## Polar metabolites in human infant feces by HILIC positive-mode LC-MS

Stool was collected from infants in a mother–infant cohort, at time points ranging from around birth to six months of age. Samples were homogenised in water, extracted with organic solvent, and analysed for polar metabolites by hydrophilic interaction chromatography with positive-ion mass spectrometry. Time points are pooled here.

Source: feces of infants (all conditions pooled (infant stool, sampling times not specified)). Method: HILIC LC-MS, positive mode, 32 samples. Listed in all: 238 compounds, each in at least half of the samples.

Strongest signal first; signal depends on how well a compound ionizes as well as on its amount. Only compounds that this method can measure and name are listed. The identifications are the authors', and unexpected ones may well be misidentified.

| rank | name | detected in |
| --- | --- | --- |
| 1 | Sphingosine | 32/32 |
| 2 | Leucine | 32/32 |
| 3 | Valine | 32/32 |
| 4 | Phenylalanine | 32/32 |
| 5 | Isoleucine | 32/32 |
| 6 | Bilirubin | 32/32 |
| 7 | GABA | 32/32 |
| 8 | ADMA | 32/32 |
| 9 | SDMA | 32/32 |
| 10 | Tryptophan | 32/32 |
| 11 | LPC 16:0 | 32/32 |
| 12 | Tyrosine | 32/32 |
| 13 | N-Acetyltryptophan | 32/32 |
| 14 | Gamma-butyrobetaine | 32/32 |
| 15 | Biliverdin | 32/32 |
| 16 | Dimethylglycine | 32/32 |
| 17 | Choline | 32/32 |
| 18 | Hypoxanthine | 32/32 |
| 19 | LPC 18:0 | 32/32 |
| 20 | Carnitine | 32/32 |
| 21 | Pantothenic acid | 32/32 |
| 22 | Betaine | 32/32 |
| 23 | Cer 18:1;O2/24:1 | 32/32 |
| 24 | Sarcosine | 31/32 |
| 25 | Cer 18:1;O2/16:0 | 32/32 |
| 26 | Proline | 32/32 |
| 27 | 1-Methylhistidine | 32/32 |
| 28 | Cyclohexylamine | 32/32 |
| 29 | LPC 18:3 | 32/32 |
| 30 | CAR 18:1 | 32/32 |
| 31 | N-Acetylputrescine | 32/32 |
| 32 | Biotin | 30/32 |
| 33 | N1-Acetylspermidine | 32/32 |
| 34 | LPC 20:3 | 32/32 |
| 35 | Arginine | 32/32 |
| 36 | Creatine | 32/32 |
| 37 | beta-Alanine | 30/32 |
| 38 | CAR 16:0 | 32/32 |
| 39 | Urocanic acid | 32/32 |
| 40 | DMGV | 32/32 |
| 41 | Phytosphingosine | 32/32 |
| 42 | Xanthosine | 32/32 |
| 43 | 7-Methylguanine | 32/32 |
| 44 | Creatinine | 32/32 |
| 45 | Nicotinic acid | 32/32 |
| 46 | CAR 2:0 | 32/32 |
| 47 | Sphinganine | 32/32 |
| 48 | Spermidine | 32/32 |
| 49 | LPC 18:1 | 32/32 |
| 50 | CAR 14:0 | 32/32 |
| 51 | Taurine | 32/32 |
| 52 | CAR 12:0 | 32/32 |
| 53 | Imidazolepropionic acid | 32/32 |
| 54 | CAR 18:0 | 32/32 |
| 55 | CAR 14:1 | 32/32 |
| 56 | Agmatine | 32/32 |
| 57 | Glutamic acid | 32/32 |
| 58 | Lysine | 32/32 |
| 59 | N6,N6,N6-Trimethyllysine | 32/32 |
| 60 | N-Acetylgalactosamine | 32/32 |
| 61 | LPE 16:0 | 32/32 |
| 62 | CAR 18:2 | 32/32 |
| 63 | LPE 18:0 | 32/32 |
| 64 | Phenylacetylglutamine | 32/32 |
| 65 | Alloisoleucine | 21/32 |
| 66 | PC 30:0 | 32/32 |
| 67 | Cytosine | 32/32 |
| 68 | Thiamine | 32/32 |
| 69 | PC 34:3 | 32/32 |
| 70 | N6-Acetyllysine | 32/32 |
| 71 | Guanine | 32/32 |
| 72 | LPE 20:0 | 32/32 |
| 73 | Retinol | 32/32 |
| 74 | N-Acetylhistamine | 32/32 |
| 75 | 3-Methylhistidine | 32/32 |
| 76 | Xanthine | 32/32 |
| 77 | C-Glycosyltryptophan | 31/32 |
| 78 | Linoleoyl ethanolamide | 32/32 |
| 79 | CAR 14:2 | 32/32 |
| 80 | CAR 12:1 | 32/32 |
| 81 | LPC P-18:1 | 32/32 |
| 82 | Uric acid | 32/32 |
| 83 | Cadaverine | 32/32 |
| 84 | CAR 10:0 | 32/32 |
| 85 | 1-Methylnicotinamide | 32/32 |
| 86 | SM 34:1;O2 | 32/32 |
| 87 | Tyramine | 32/32 |
| 88 | LPE 20:1 | 29/32 |
| 89 | 3-Methylxanthine | 32/32 |
| 90 | Ala-Ala | 32/32 |
| 91 | PC 36:2 | 32/32 |
| 92 | Citrulline | 32/32 |
| 93 | Glycerophosphocholine | 32/32 |
| 94 | Kynurenic acid | 32/32 |
| 95 | Histidine | 32/32 |
| 96 | Histidinol | 32/32 |
| 97 | Glutamine | 32/32 |
| 98 | LPC 14:0 | 32/32 |
| 99 | Homoarginine | 30/32 |
| 100 | N-Acetylornithine | 32/32 |
| 101 | 5'-Methylthioadenosine | 32/32 |
| 102 | LPC 16:1 | 32/32 |
| 103 | 5-Hydroxytryptophan | 32/32 |
| 104 | 1-Methylguanine | 32/32 |
| 105 | Methionine | 32/32 |
| 106 | 7-Aminomethyl-7-carbaguanine | 23/32 |
| 107 | CAR 18:1;OH | 32/32 |
| 108 | LPC P-16:1 | 32/32 |
| 109 | Histamine | 32/32 |
| 110 | N-alpha-Acetylarginine | 32/32 |
| 111 | 1,7-Dimethyluric acid | 32/32 |
| 112 | N1-Acetylspermine | 32/32 |
| 113 | Putrescine | 32/32 |
| 114 | CAR 9:0 | 32/32 |
| 115 | Alanine | 32/32 |
| 116 | PE 34:0 | 32/32 |
| 117 | LPC 18:2 | 32/32 |
| 118 | 2'-Deoxyadenosine | 32/32 |
| 119 | LPE 18:1 | 32/32 |
| 120 | CAR 16:0;OH | 32/32 |
| 121 | CAR 4:0 | 32/32 |
| 122 | Glycocholic acid | 32/32 |
| 123 | Pipecolic acid | 32/32 |
| 124 | Adenosine | 32/32 |
| 125 | 4-Pyridoxic acid | 32/32 |
| 126 | Cytidine | 32/32 |
| 127 | N1-Methyl-2-pyridone-5-carboxamide | 32/32 |
| 128 | Inosine | 32/32 |
| 129 | N6,N6-Dimethyllysine | 32/32 |
| 130 | Threonine | 32/32 |
| 131 | 4-Acetamidobutanoic acid | 32/32 |
| 132 | NMMA | 32/32 |
| 133 | Isoxanthopterin | 32/32 |
| 134 | CAR 8:0 | 32/32 |
| 135 | CAR 6:0 | 32/32 |
| 136 | LPC 20:4 | 32/32 |
| 137 | Deoxyguanosine | 32/32 |
| 138 | Cellobiose | 32/32 |
| 139 | Pterin | 32/32 |
| 140 | CAR 5:0 | 32/32 |
| 141 | 7-Methylxanthine | 32/32 |
| 142 | 6,8-Dihydroxypurine | 32/32 |
| 143 | PE 34:2 | 32/32 |
| 144 | LPE 18:3 | 32/32 |
| 145 | CAR 3:0 | 32/32 |
| 146 | N-Acetylaspartic acid | 32/32 |
| 147 | LPC 20:1 | 32/32 |
| 148 | CAR DC 3:0;Me | 32/32 |
| 149 | CAR 10:2 | 31/32 |
| 150 | CAR 20:0 | 32/32 |
| 151 | Caffeine | 32/32 |
| 152 | 2'-Deoxycytidine | 32/32 |
| 153 | Aspartic acid | 32/32 |
| 154 | S-Adenosylmethionine | 31/32 |
| 155 | Proline betaine | 32/32 |
| 156 | Xanthopterin | 32/32 |
| 157 | PE 36:2 | 31/32 |
| 158 | Trigonelline | 32/32 |
| 159 | CAR 4:0;OH | 31/32 |
| 160 | Ornithine | 32/32 |
| 161 | Pyroglutamic acid | 32/32 |
| 162 | Tryptamine | 32/32 |
| 163 | Pantothenol | 32/32 |
| 164 | N-Carbamoyl-beta-alanine | 32/32 |
| 165 | SM with a 18:0 acyl chain | 32/32 |
| 166 | 1-Methylguanosine | 32/32 |
| 167 | PE 36:4 | 31/32 |
| 168 | CAR 26:0 | 32/32 |
| 169 | Oleoyl glycine | 32/32 |
| 170 | Hydroxyproline | 32/32 |
| 171 | SM with a 14:0 acyl chain | 32/32 |
| 172 | Glycine | 32/32 |
| 173 | Serine | 32/32 |
| 174 | N-Acetylglutamine | 32/32 |
| 175 | PE P-34:2 | 32/32 |
| 176 | Dethiobiotin | 32/32 |
| 177 | Glycodeoxycholic acid or Glycochenodeoxycholic acid | 32/32 |
| 178 | PE P-36:3 | 29/32 |
| 179 | N2,N2-Dimethylguanosine | 32/32 |
| 180 | SM 40:1;O2 | 32/32 |
| 181 | Acetylcholine | 32/32 |
| 182 | CAR 5:0;DC | 32/32 |
| 183 | SM 38:1;O2 | 32/32 |
| 184 | Methionine sulfoxide | 32/32 |
| 185 | Pyridoxine | 32/32 |
| 186 | Cystine | 32/32 |
| 187 | Acetaminophen | 32/32 |
| 188 | Imidazoleacetic acid | 32/32 |
| 189 | Methylimidazoleacetic acid | 32/32 |
| 190 | PE P-34:3 | 29/32 |
| 191 | SM with a 22:1 acyl chain | 32/32 |
| 192 | Glucosamine | 32/32 |
| 193 | CAR 7:0 | 32/32 |
| 194 | Solanidine | 32/32 |
| 195 | 3-(N-Acetylcystein-S-yl)acetaminophen | 32/32 |
| 196 | LPC 20:5 | 30/32 |
| 197 | CAR 5:1 | 31/32 |
| 198 | Methyl N-methylanthranilate | 32/32 |
| 199 | 5-Acetylamino-6-amino-3-methyluracil | 32/32 |
| 200 | Pseudouridine | 32/32 |
| 201 | PE P-38:5 | 24/32 |
| 202 | 1-Methyladenosine | 31/32 |
| 203 | LPE 20:4 | 32/32 |
| 204 | Carnosine | 32/32 |
| 205 | O-Methyladenosine | 32/32 |
| 206 | N-Lauroylglycine | 32/32 |
| 207 | PC O-36:5 | 26/32 |
| 208 | Nicotinamide | 32/32 |
| 209 | PC O-34:3 | 29/32 |
| 210 | N-Methylproline | 32/32 |
| 211 | LPE 18:2 | 32/32 |
| 212 | S-Methylcysteine S-oxide | 32/32 |
| 213 | Asparagine | 32/32 |
| 214 | SM 34:2;O2 | 27/32 |
| 215 | N-Acetylalanine | 32/32 |
| 216 | Homocitrulline | 27/32 |
| 217 | PE P-36:5 | 23/32 |
| 218 | Guanidinoacetic acid | 32/32 |
| 219 | LPC 24:0 | 27/32 |
| 220 | Hippuric acid | 32/32 |
| 221 | N-Acetylleucine | 32/32 |
| 222 | 1-Methylhistamine | 32/32 |
| 223 | N-Acetylmethionine | 32/32 |
| 224 | Methylguanidine | 32/32 |
| 225 | 5-Hydroxylysine | 32/32 |
| 226 | Phosphocholine | 30/32 |
| 227 | N1,N12-Diacetylspermine | 31/32 |
| 228 | 2-Aminoheptanoic acid | 32/32 |
| 229 | Serotonin | 32/32 |
| 230 | 5-Methylcytosine | 32/32 |
| 231 | 3-Methoxytyramine | 32/32 |
| 232 | Urobilin | 27/32 |
| 233 | Anserine | 32/32 |
| 234 | 4-Guanidinobutanoic acid | 26/32 |
| 235 | 5-Hydroxymethyl-4-methyluric acid | 32/32 |
| 236 | beta-Guanidinopropionic acid | 27/32 |
| 237 | Ectoine | 24/32 |
| 238 | N-Methylserotonin | 17/32 |

Branched-chain and aromatic amino acids rank near the top alongside sphingosine and the heme breakdown products bilirubin and biliverdin. Urobilin, which gut bacteria make by reducing bilirubin, sits near the bottom, consistent with the limited bilirubin-reducing microbiota of early infancy. Signal intensity depends on how well each compound ionises, so rankings across different chemical classes are only approximate.